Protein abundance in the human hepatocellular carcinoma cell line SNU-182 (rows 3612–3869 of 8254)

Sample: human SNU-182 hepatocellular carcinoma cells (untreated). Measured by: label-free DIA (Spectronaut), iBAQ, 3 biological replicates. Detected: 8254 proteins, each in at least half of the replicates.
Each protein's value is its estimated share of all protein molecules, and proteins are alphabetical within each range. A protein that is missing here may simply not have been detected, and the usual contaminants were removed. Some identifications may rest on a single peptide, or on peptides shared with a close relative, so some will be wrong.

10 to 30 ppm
{"Gene": "ACAD8", "Name": "Isobutyryl-CoA dehydrogenase, mitochondrial"}
{"Gene": "ACBD6", "Name": "Acyl-CoA-binding domain-containing protein 6"}
{"Gene": "ACOX3", "Name": "Peroxisomal acyl-coenzyme A oxidase 3"}
{"Gene": "ADO", "Name": "2-aminoethanethiol dioxygenase"}
{"Gene": "ADSS1", "Name": "Adenylosuccinate synthetase isozyme 1"}
{"Gene": "AGL", "Name": "Glycogen debranching enzyme"}
{"Gene": "AKT2", "Name": "RAC-beta serine/threonine-protein kinase"}
{"Gene": "ALKBH4", "Name": "Alpha-ketoglutarate-dependent dioxygenase alkB homolog 4"}
{"Gene": "ARFRP1", "Name": "ADP-ribosylation factor-related protein 1"}
{"Gene": "ARHGAP5", "Name": "Rho GTPase-activating protein 5"}
{"Gene": "ASCC1", "Name": "Activating signal cointegrator 1 complex subunit 1"}
{"Gene": "ASDURF", "Name": "ASNSD1 upstream open reading frame protein"}
{"Gene": "ATAD3B", "Name": "ATPase family AAA domain-containing protein 3B"}
{"Gene": "ATG101", "Name": "Autophagy-related protein 101"}
{"Gene": "AURKAIP1", "Name": "Small ribosomal subunit protein mS38"}
{"Gene": "AVEN", "Name": "Cell death regulator Aven"}
{"Gene": "BAD", "Name": "Bcl2-associated agonist of cell death"}
{"Gene": "BAG5", "Name": "BAG family molecular chaperone regulator 5"}
{"Gene": "C5orf24", "Name": "UPF0461 protein C5orf24"}
{"Gene": "CALCOCO1", "Name": "Calcium-binding and coiled-coil domain-containing protein 1"}
{"Gene": "CAVIN2", "Name": "Caveolae-associated protein 2"}
{"Gene": "CCDC134", "Name": "Coiled-coil domain-containing protein 134"}
{"Gene": "CCDC166", "Name": "Coiled-coil domain-containing protein 166"}
{"Gene": "CCDC43", "Name": "Coiled-coil domain-containing protein 43"}
{"Gene": "CD151", "Name": "CD151 antigen"}
{"Gene": "CD9", "Name": "CD9 antigen"}
{"Gene": "CDC26", "Name": "Anaphase-promoting complex subunit CDC26"}
{"Gene": "CGN", "Name": "Cingulin"}
{"Gene": "CHMP2B", "Name": "Charged multivesicular body protein 2b"}
{"Gene": "CHUK", "Name": "Inhibitor of nuclear factor kappa-B kinase subunit alpha"}
{"Gene": "CKM", "Name": "Creatine kinase M-type"}
{"Gene": "CLASP2", "Name": "CLIP-associating protein 2"}
{"Gene": "CLUH", "Name": "Clustered mitochondria protein homolog"}
{"Gene": "COG5", "Name": "Conserved oligomeric Golgi complex subunit 5"}
{"Gene": "COG7", "Name": "Conserved oligomeric Golgi complex subunit 7"}
{"Gene": "COG8", "Name": "Conserved oligomeric Golgi complex subunit 8"}
{"Gene": "COL6A2", "Name": "Collagen alpha-2(VI) chain"}
{"Gene": "COMMD10", "Name": "COMM domain-containing protein 10"}
{"Gene": "CORO7", "Name": "Coronin-7"}
{"Gene": "COX11", "Name": "Cytochrome c oxidase assembly protein COX11, mitochondrial"}
{"Gene": "CPQ", "Name": "Carboxypeptidase Q"}
{"Gene": "CPT1A", "Name": "Carnitine O-palmitoyltransferase 1, liver isoform"}
{"Gene": "CRB2", "Name": "Protein crumbs homolog 2"}
{"Gene": "CRYZL1", "Name": "Quinone oxidoreductase-like protein 1"}
{"Gene": "CTR9", "Name": "RNA polymerase-associated protein CTR9 homolog"}
{"Gene": "CUSTOS", "Name": "Protein CUSTOS"}
{"Gene": "CYB5R2", "Name": "NADH-cytochrome b5 reductase 2"}
{"Gene": "CYP2S1", "Name": "Cytochrome P450 2S1"}
{"Gene": "DCAF8", "Name": "DDB1- and CUL4-associated factor 8"}
{"Gene": "DCP1A", "Name": "mRNA-decapping enzyme 1A"}
{"Gene": "DENND10", "Name": "DENN domain-containing protein 10"}
{"Gene": "DHRS1", "Name": "Dehydrogenase/reductase SDR family member 1"}
{"Gene": "DIDO1", "Name": "Death-inducer obliterator 1"}
{"Gene": "DLGAP5", "Name": "Disks large-associated protein 5"}
{"Gene": "DNMT1", "Name": "DNA (cytosine-5)-methyltransferase 1"}
{"Gene": "DOHH", "Name": "Deoxyhypusine hydroxylase"}
{"Gene": "EI24", "Name": "Etoposide-induced protein 2.4 homolog"}
{"Gene": "ENDOD1", "Name": "Endonuclease domain-containing 1 protein"}
{"Gene": "EPHB2", "Name": "Ephrin type-B receptor 2"}
{"Gene": "EPM2AIP1", "Name": "EPM2A-interacting protein 1"}
{"Gene": "ERF", "Name": "ETS domain-containing transcription factor ERF"}
{"Gene": "EVA1A", "Name": "Protein eva-1 homolog A"}
{"Gene": "EXOC8", "Name": "Exocyst complex component 8"}
{"Gene": "EXOG", "Name": "Nuclease EXOG, mitochondrial"}
{"Gene": "FBXO22", "Name": "F-box only protein 22"}
{"Gene": "FDFT1", "Name": "Squalene synthase"}
{"Gene": "FLOT1", "Name": "Flotillin-1"}
{"Gene": "FNTA", "Name": "Protein farnesyltransferase/geranylgeranyltransferase type-1 subunit alpha"}
{"Gene": "FUT8", "Name": "Alpha-(1,6)-fucosyltransferase"}
{"Gene": "GAK", "Name": "Cyclin-G-associated kinase"}
{"Gene": "GALC", "Name": "Galactocerebrosidase"}
{"Gene": "GALT", "Name": "Galactose-1-phosphate uridylyltransferase"}
{"Gene": "GINS1", "Name": "DNA replication complex GINS protein PSF1"}
{"Gene": "GOLIM4", "Name": "Golgi integral membrane protein 4"}
{"Gene": "GPATCH1", "Name": "G patch domain-containing protein 1"}
{"Gene": "GRIPAP1", "Name": "GRIP1-associated protein 1"}
{"Gene": "GTF2A1", "Name": "Transcription initiation factor IIA subunit 1"}
{"Gene": "GTF3C2", "Name": "General transcription factor 3C polypeptide 2"}
{"Gene": "GTPBP1", "Name": "GTP-binding protein 1"}
{"Gene": "HABP2", "Name": "Factor VII-activating protease"}
{"Gene": "HEATR1", "Name": "HEAT repeat-containing protein 1"}
{"Gene": "HEATR3", "Name": "HEAT repeat-containing protein 3"}
{"Gene": "HIGD2A", "Name": "HIG1 domain family member 2A, mitochondrial"}
{"Gene": "HSPA4L", "Name": "Heat shock 70 kDa protein 4L"}
{"Gene": "HSPB8", "Name": "Heat shock protein beta-8"}
{"Gene": "INA", "Name": "Alpha-internexin"}
{"Gene": "IRF2BP1", "Name": "Interferon regulatory factor 2-binding protein 1"}
{"Gene": "ITGA5", "Name": "Integrin alpha-5"}
{"Gene": "ITSN2", "Name": "Intersectin-2"}
{"Gene": "KAT8", "Name": "Histone acetyltransferase KAT8"}
{"Gene": "KIAA0930", "Name": "Uncharacterized protein KIAA0930"}
{"Gene": "KIAA1191", "Name": "Putative monooxygenase p33MONOX"}
{"Gene": "KRI1", "Name": "Protein KRI1 homolog"}
{"Gene": "L2HGDH", "Name": "L-2-hydroxyglutarate dehydrogenase, mitochondrial"}
{"Gene": "LNPEP", "Name": "Leucyl-cystinyl aminopeptidase"}
{"Gene": "LRCH4", "Name": "Leucine-rich repeat and calponin homology domain-containing protein 4"}
{"Gene": "LRP1", "Name": "Prolow-density lipoprotein receptor-related protein 1"}
{"Gene": "LSG1", "Name": "Large subunit GTPase 1 homolog"}
{"Gene": "M6PR", "Name": "Cation-dependent mannose-6-phosphate receptor"}
{"Gene": "MAFF", "Name": "Transcription factor MafF"}
{"Gene": "MAFG", "Name": "Transcription factor MafG"}
{"Gene": "MAN2B1", "Name": "Lysosomal alpha-mannosidase"}
{"Gene": "MAP3K20", "Name": "Mitogen-activated protein kinase kinase kinase 20"}
{"Gene": "MAP4K5", "Name": "Mitogen-activated protein kinase kinase kinase kinase 5"}
{"Gene": "MB21D2", "Name": "Nucleotidyltransferase MB21D2"}
{"Gene": "MDP1", "Name": "Magnesium-dependent phosphatase 1"}
{"Gene": "MECP2", "Name": "Methyl-CpG-binding protein 2"}
{"Gene": "MEPCE", "Name": "7SK snRNA methylphosphate capping enzyme"}
{"Gene": "MIEN1", "Name": "Migration and invasion enhancer 1"}
{"Gene": "MMS19", "Name": "MMS19 nucleotide excision repair protein homolog"}
{"Gene": "MT-ND1", "Name": "NADH-ubiquinone oxidoreductase chain 1"}
{"Gene": "MTCL1", "Name": "Microtubule cross-linking factor 1"}
{"Gene": "MYH14", "Name": "Myosin-14"}
{"Gene": "NAPRT", "Name": "Nicotinate phosphoribosyltransferase"}
{"Gene": "NCAPG", "Name": "Condensin complex subunit 3"}
{"Gene": "NCOR2", "Name": "Nuclear receptor corepressor 2"}
{"Gene": "NDUFAF1", "Name": "Complex I intermediate-associated protein 30, mitochondrial"}
{"Gene": "NEDD1", "Name": "Protein NEDD1"}
{"Gene": "NELFCD", "Name": "Negative elongation factor C/D"}
{"Gene": "NEU1", "Name": "Sialidase-1"}
{"Gene": "NFYC", "Name": "Nuclear transcription factor Y subunit gamma"}
{"Gene": "NIPA1", "Name": "Magnesium transporter NIPA1"}
{"Gene": "NPTN", "Name": "Neuroplastin"}
{"Gene": "NT5DC3", "Name": "5'-nucleotidase domain-containing protein 3"}
{"Gene": "NUBPL", "Name": "Iron-sulfur cluster transfer protein NUBPL"}
{"Gene": "NUDT9", "Name": "ADP-ribose pyrophosphatase, mitochondrial"}
{"Gene": "NUP160", "Name": "Nuclear pore complex protein Nup160"}
{"Gene": "OGFOD1", "Name": "Prolyl 3-hydroxylase OGFOD1"}
{"Gene": "OSBPL2", "Name": "Oxysterol-binding protein-related protein 2"}
{"Gene": "PACSIN3", "Name": "Protein kinase C and casein kinase substrate in neurons protein 3"}
{"Gene": "PARVB", "Name": "Beta-parvin"}
{"Gene": "PBXIP1", "Name": "Pre-B-cell leukemia transcription factor-interacting protein 1"}
{"Gene": "PCBP4", "Name": "Poly(rC)-binding protein 4"}
{"Gene": "PCCB", "Name": "Propionyl-CoA carboxylase beta chain, mitochondrial"}
{"Gene": "PCYT1B", "Name": "Choline-phosphate cytidylyltransferase B"}
{"Gene": "PDPK1", "Name": "3-phosphoinositide-dependent protein kinase 1"}
{"Gene": "PDXP", "Name": "Chronophin"}
{"Gene": "PEX14", "Name": "Peroxisomal membrane protein PEX14"}
{"Gene": "PI4KA", "Name": "Phosphatidylinositol 4-kinase alpha"}
{"Gene": "PKN1", "Name": "Serine/threonine-protein kinase N1"}
{"Gene": "POLA2", "Name": "DNA polymerase alpha subunit B"}
{"Gene": "POLR2I", "Name": "DNA-directed RNA polymerase II subunit RPB9"}
{"Gene": "POLR3C", "Name": "DNA-directed RNA polymerase III subunit RPC3"}
{"Gene": "PPFIA1", "Name": "Liprin-alpha-1"}
{"Gene": "PPP1R21", "Name": "Protein phosphatase 1 regulatory subunit 21"}
{"Gene": "PPP4R2", "Name": "Serine/threonine-protein phosphatase 4 regulatory subunit 2"}
{"Gene": "PPP6R1", "Name": "Serine/threonine-protein phosphatase 6 regulatory subunit 1"}
{"Gene": "PREPL", "Name": "Prolyl endopeptidase-like"}
{"Gene": "PRIM2", "Name": "DNA primase large subunit"}
{"Gene": "PRKAA2", "Name": "5'-AMP-activated protein kinase catalytic subunit alpha-2"}
{"Gene": "PSME3IP1", "Name": "PSME3-interacting protein"}
{"Gene": "PSME4", "Name": "Proteasome activator complex subunit 4"}
{"Gene": "PTS", "Name": "6-pyruvoyl tetrahydrobiopterin synthase"}
{"Gene": "PTTG1IP", "Name": "Pituitary tumor-transforming gene 1 protein-interacting protein"}
{"Gene": "QSOX1", "Name": "Sulfhydryl oxidase 1"}
{"Gene": "RBM27", "Name": "RNA-binding protein 27"}
{"Gene": "RBM5", "Name": "RNA-binding protein 5"}
{"Gene": "REEP3", "Name": "Receptor expression-enhancing protein 3"}
{"Gene": "RFC1", "Name": "Replication factor C subunit 1"}
{"Gene": "RFT1", "Name": "Man(5)GlcNAc(2)-PP-dolichol translocation protein RFT1"}
{"Gene": "RIOX2", "Name": "Ribosomal oxygenase 2"}
{"Gene": "RNF214", "Name": "RING finger protein 214"}
{"Gene": "RPS6KB1", "Name": "Ribosomal protein S6 kinase beta-1"}
{"Gene": "RSRC2", "Name": "Arginine/serine-rich coiled-coil protein 2"}
{"Gene": "RTF2", "Name": "Replication termination factor 2"}
{"Gene": "RTN1", "Name": "Reticulon-1"}
{"Gene": "RTN3", "Name": "Reticulon-3"}
{"Gene": "RUNX1", "Name": "Runt-related transcription factor 1"}
{"Gene": "SEL1L", "Name": "Protein sel-1 homolog 1"}
{"Gene": "SEMA3C", "Name": "Semaphorin-3C"}
{"Gene": "SETD7", "Name": "Histone-lysine N-methyltransferase SETD7"}
{"Gene": "SH2D4A", "Name": "SH2 domain-containing protein 4A"}
{"Gene": "SHOC2", "Name": "Leucine-rich repeat protein SHOC-2"}
{"Gene": "SIRT2", "Name": "NAD-dependent protein deacetylase sirtuin-2"}
{"Gene": "SLC25A15", "Name": "Mitochondrial ornithine transporter 1"}
{"Gene": "SLC27A4", "Name": "Long-chain fatty acid transport protein 4"}
{"Gene": "SLC30A1", "Name": "Proton-coupled zinc antiporter SLC30A1"}
{"Gene": "SMAP2", "Name": "Stromal membrane-associated protein 2"}
{"Gene": "SMARCD1", "Name": "SWI/SNF-related matrix-associated actin-dependent regulator of chromatin subfamily D member 1"}
{"Gene": "SNX24", "Name": "Sorting nexin-24"}
{"Gene": "SORT1", "Name": "Sortilin"}
{"Gene": "SOWAHC", "Name": "Ankyrin repeat domain-containing protein SOWAHC"}
{"Gene": "SPAST", "Name": "Spastin"}
{"Gene": "SPATA20", "Name": "Spermatogenesis-associated protein 20"}
{"Gene": "SPOUT1", "Name": "28S rRNA (uridine-N(3))-methyltransferase"}
{"Gene": "SPTLC2", "Name": "Serine palmitoyltransferase 2"}
{"Gene": "SQLE", "Name": "Squalene monooxygenase"}
{"Gene": "SRBD1", "Name": "S1 RNA-binding domain-containing protein 1"}
{"Gene": "SRPK2", "Name": "SRSF protein kinase 2"}
{"Gene": "SRXN1", "Name": "Sulfiredoxin-1"}
{"Gene": "STARD3NL", "Name": "STARD3 N-terminal-like protein"}
{"Gene": "STAT2", "Name": "Signal transducer and activator of transcription 2"}
{"Gene": "STK10", "Name": "Serine/threonine-protein kinase 10"}
{"Gene": "STK3", "Name": "Serine/threonine-protein kinase 3"}
{"Gene": "STX8", "Name": "Syntaxin-8"}
{"Gene": "STXBP5", "Name": "Syntaxin-binding protein 5"}
{"Gene": "SULF1", "Name": "Extracellular sulfatase Sulf-1"}
{"Gene": "SUN1", "Name": "SUN domain-containing protein 1"}
{"Gene": "SURF6", "Name": "Surfeit locus protein 6"}
{"Gene": "SYF2", "Name": "Pre-mRNA-splicing factor SYF2"}
{"Gene": "TAB1", "Name": "TGF-beta-activated kinase 1 and MAP3K7-binding protein 1"}
{"Gene": "TARBP2", "Name": "RISC-loading complex subunit TARBP2"}
{"Gene": "TDRKH", "Name": "Tudor and KH domain-containing protein"}
{"Gene": "TEAD1", "Name": "Transcriptional enhancer factor TEF-1"}
{"Gene": "TEK", "Name": "Angiopoietin-1 receptor"}
{"Gene": "TFB1M", "Name": "Dimethyladenosine transferase 1, mitochondrial"}
{"Gene": "TFIP11", "Name": "Tuftelin-interacting protein 11"}
{"Gene": "THG1L", "Name": "Probable tRNA(His) guanylyltransferase"}
{"Gene": "THOC2", "Name": "THO complex subunit 2"}
{"Gene": "THOC6", "Name": "THO complex subunit 6"}
{"Gene": "THOC7", "Name": "THO complex subunit 7"}
{"Gene": "TIMM29", "Name": "Mitochondrial import inner membrane translocase subunit Tim29"}
{"Gene": "TMEM160", "Name": "Transmembrane protein 160"}
{"Gene": "TMEM209", "Name": "Transmembrane protein 209"}
{"Gene": "TMEM50A", "Name": "Transmembrane protein 50A"}
{"Gene": "TMEM70", "Name": "Transmembrane protein 70, mitochondrial"}
{"Gene": "TMEM97", "Name": "Sigma intracellular receptor 2"}
{"Gene": "TMTC3", "Name": "Protein O-mannosyl-transferase TMTC3"}
{"Gene": "TMUB1", "Name": "Transmembrane and ubiquitin-like domain-containing protein 1"}
{"Gene": "TNFRSF12A", "Name": "Tumor necrosis factor receptor superfamily member 12A"}
{"Gene": "TNS3", "Name": "Tensin-3"}
{"Gene": "TOP3B", "Name": "DNA topoisomerase 3-beta-1"}
{"Gene": "TPD52L1", "Name": "Tumor protein D53"}
{"Gene": "TPX2", "Name": "Targeting protein for Xklp2"}
{"Gene": "TRIP12", "Name": "E3 ubiquitin-protein ligase TRIP12"}
{"Gene": "TRMT1L", "Name": "tRNA (guanine(27)-N(2))-dimethyltransferase"}
{"Gene": "TSPYL5", "Name": "Testis-specific Y-encoded-like protein 5"}
{"Gene": "TUBGCP3", "Name": "Gamma-tubulin complex component 3"}
{"Gene": "UTP4", "Name": "U3 small nucleolar RNA-associated protein 4 homolog"}
{"Gene": "VLDLR", "Name": "Very low-density lipoprotein receptor"}
{"Gene": "WDR11", "Name": "WD repeat-containing protein 11"}
{"Gene": "WDR13", "Name": "WD repeat-containing protein 13"}
{"Gene": "WDR26", "Name": "WD repeat-containing protein 26"}
{"Gene": "WDR3", "Name": "WD repeat-containing protein 3"}
{"Gene": "WDR33", "Name": "pre-mRNA 3' end processing protein WDR33"}
{"Gene": "WDR6", "Name": "tRNA (34-2'-O)-methyltransferase regulator WDR6"}
{"Gene": "XIAP", "Name": "E3 ubiquitin-protein ligase XIAP"}
{"Gene": "YIPF3", "Name": "Protein YIPF3"}
{"Gene": "YOD1", "Name": "Ubiquitin thioesterase OTU1"}
{"Gene": "YTHDC1", "Name": "YTH domain-containing protein 1"}
{"Gene": "ZCCHC3", "Name": "Zinc finger CCHC domain-containing protein 3"}
{"Gene": "ZCCHC8", "Name": "Zinc finger CCHC domain-containing protein 8"}
{"Gene": "ZFP36L1", "Name": "mRNA decay activator protein ZFP36L1"}
{"Gene": "ZNF362", "Name": "Zinc finger protein 362"}
{"Gene": "ZNF512B", "Name": "Zinc finger protein 512B"}
{"Gene": "ZNF579", "Name": "Zinc finger protein 579"}

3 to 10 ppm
{"Gene": "AUH", "Name": "Methylglutaconyl-CoA hydratase, mitochondrial"}
{"Gene": "BLOC1S1", "Name": "Biogenesis of lysosome-related organelles complex 1 subunit 1"}
{"Gene": "BOLA3", "Name": "BolA-like protein 3"}
{"Gene": "DDX20", "Name": "Probable ATP-dependent RNA helicase DDX20"}
{"Gene": "FZD7", "Name": "Frizzled-7"}
{"Gene": "GJA1", "Name": "Gap junction alpha-1 protein"}
{"Gene": "MTOR", "Name": "Serine/threonine-protein kinase mTOR"}
{"Gene": "STRBP", "Name": "Spermatid perinuclear RNA-binding protein"}
{"Gene": "TAF7", "Name": "Transcription initiation factor TFIID subunit 7"}
{"Gene": "TMF1", "Name": "TATA element modulatory factor"}
{"Gene": "TOX4", "Name": "TOX high mobility group box family member 4"}
{"Gene": "UXT", "Name": "Protein UXT"}